Tenascin (TNC) in Sus scrofa [Q29116]

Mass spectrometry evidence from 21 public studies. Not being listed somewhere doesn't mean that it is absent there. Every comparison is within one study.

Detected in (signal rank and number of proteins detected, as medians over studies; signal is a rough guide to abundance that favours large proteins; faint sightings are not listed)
• anterior pituitary cells	#53 of 6400 (1 study)
• lung upper lobe	#120 of 2900 (1 study)
• lung lower lobe	#130 of 3200 (1 study)
• articular cartilage	#70 of 520 (1 study)
• cartilage	#31 of 54 (1 study)
• breast	#200 of 2200 (1 study)
• small intestine submucosa	#190 of 1300 (1 study)
• lung	#360 of 4200 (2 studies, 340 to 370)
• caudate nucleus	#410 of 5100 (1 study)
• lung	#450 of 4600 (1 study)
• granulosa cells	#400 of 3100 (1 study)
• cerebral cortex	#520 of 4600 (1 study)
• blood plasma	#320 of 1000 (1 study)
• cerebrospinal fluid	#410 of 740 (1 study)
• pituitary gland	#1500 of 6400 (1 study)
• glomerulus	#720 of 1400 (1 study)
• endometrium	#1500 of 5100 (1 study)
• longissimus dorsi muscle	#2400 of 5100 (1 study)
• liver	#3200 of 5600 (1 study)

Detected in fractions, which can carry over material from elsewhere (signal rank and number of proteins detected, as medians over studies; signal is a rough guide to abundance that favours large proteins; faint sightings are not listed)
• small intestine, decellularized extracellular matrix	#23 of 220 (1 study)
• adrenal cortex, extracellular matrix	#20 of 66 (1 study)
• stomach, extracellular matrix	#78 of 560 (1 study)
• stomach, decellularized extracellular matrix	#49 of 190 (1 study)
• breast, decellularized extracellular matrix	#180 of 1300 (1 study)
• artery, decellularized extracellular matrix	#510 of 2400 (1 study)

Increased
• blood plasma of female Yorkshire pigs depleted of abundant proteins, 36 h into the experiment | abdominal sepsis with early APRV vs sham laparotomy | 2x (n=4)
• skeletal muscle (tibialis cranialis) of 3.5-month-old pigs | Duchenne muscular dystrophy model (DMD exon 52 deletion) vs wild type | 6.3x (n=3)

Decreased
• longissimus dorsi muscle of small-body Lijiang pigs | 6 months vs 0 months old, small-body Lijiang pigs | quantified only in small 0 mo (n=3)